Acot13, Acyl-CoA thioesterase 13 in Rattus norvegicus [D3ZA93]

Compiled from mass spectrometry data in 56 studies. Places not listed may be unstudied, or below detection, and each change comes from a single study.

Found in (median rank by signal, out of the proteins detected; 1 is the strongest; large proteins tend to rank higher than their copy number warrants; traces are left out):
  right ventricle | #270 of 5300 (1 study)
  left ventricle | #350 of 5400 (1 study)
  heart | #360 of 4200 (9 studies, middle half 290 to 450)
  left atrium | #580 of 5600 (1 study)
  heart left ventricle | #450 of 3300 (4 studies, 220 to 1400)
  right atrium | #660 of 5700 (1 study)
  atrial cardiomyocytes | #750 of 4400 (1 study)
  skeletal muscle | #690 of 3400 (1 study)
  kidney tubules | #1000 of 5900 (1 study)
  cerebral cortex | #890 of 3900 (1 study)
  liver microtissues | #430 of 880 (1 study)
  cerebellar white matter | #1100 of 4900 (1 study)
  tibialis anterior muscle | #400 of 640 (1 study)
  glomerulus | #1600 of 6200 (1 study)
  cardiomyocytes | #1500 of 4700 (2 studies, 1000 to 2100)
  INS-1E cells | #2300 of 10000 (1 study)
  plantaris muscle | #770 of 1100 (1 study)
  cerebellum molecular layer | #1700 of 5100 (1 study)
  primary hepatocytes | #1200 of 2200 (1 study)
  kidney | #2300 of 7300 (3 studies, 1200 to 3900)
  hippocampus | #1900 of 4800 (7 studies, 1500 to 3700)
  spinal cord | #2300 of 6700 (2 studies, 1900 to 2700)
  liver | #1800 of 3700 (7 studies, 770 to 2500)
  brain | #2200 of 5700 (2 studies, 1600 to 2800)
  nucleus accumbens | #2600 of 5900 (2 studies, 2000 to 3100)
  R28 cells | #2200 of 4200 (1 study)
  submandibular gland | #2400 of 4700 (1 study)
  frontal cortex | #2700 of 5800 (2 studies, 1500 to 3900)
  testis | #2800 of 5600 (1 study)
  medial amygdala | #2600 of 4500 (1 study)
  primitive heart tube | #3500 of 7100 (1 study)
  neurointermediate lobe of pituitary | #3600 of 7300 (2 studies, 2500 to 4700)
  medial prefrontal cortex | #2900 of 4500 (1 study)
  NR8383 cells | #3600 of 6000 (1 study)
  bone marrow mesenchymal stromal cells | #4200 of 7300 (1 study)

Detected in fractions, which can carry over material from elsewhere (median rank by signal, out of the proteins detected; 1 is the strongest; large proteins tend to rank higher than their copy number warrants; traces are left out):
  INS-1E cells, membranes | #980 of 9300 (1 study)

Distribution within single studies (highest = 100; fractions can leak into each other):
  right ventricle 100, left ventricle 64, left atrium 30, right atrium 21
  skeletal muscle 100, kidney 50, testis 14, lung 8
  angiotumoroids 100, tumor cell spheroids 88, microvascular fragment spheroids 27
  fractions of INS-1E cells: membranes 100, whole 36, nucleus 17

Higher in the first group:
  angiotumoroids of primary rat breast tumor cells co-cultured with adipose-derived microvascular fragments in low-attachment culture vs spheroids of rat adipose-derived microvascular fragments grown in low-attachment culture | angiotumoroid (tumor cells plus microvascular fragments) vs microvascular fragment spheroid | 3.7x (n=4)

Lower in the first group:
  liver of adult female Wistar rats | pregnancy (day 18 of gestation) vs non-pregnant | 1.9x (n=7)
  neonatal rat ventricular myocytes in culture | Tbx18 transduction vs GFP transduction | 1.5x (n=5)

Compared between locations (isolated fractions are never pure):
  Rattus norvegicus INS-1E cells | membrane fraction vs total lysate | 2.3x higher (n=3)
  Rattus norvegicus INS-1E cells | nucleus vs total lysate | 2.2x lower (n=3)
  Rattus norvegicus | tubules vs glomeruli, after ex vivo perifusion | 2.5x higher (n=3)
  heart tissue of rats | left atrium vs left ventricle | 2.2x lower (n=3)
  Rattus norvegicus | lung vs kidney | 6.7x lower (n=4)
  heart tissue of rats | right atrium vs right ventricle | 4.3x lower (n=3)
  Rattus norvegicus | leg muscle vs kidney | 2.1x higher (n=4)
  Rattus norvegicus | testis vs kidney | 3.4x lower (n=4)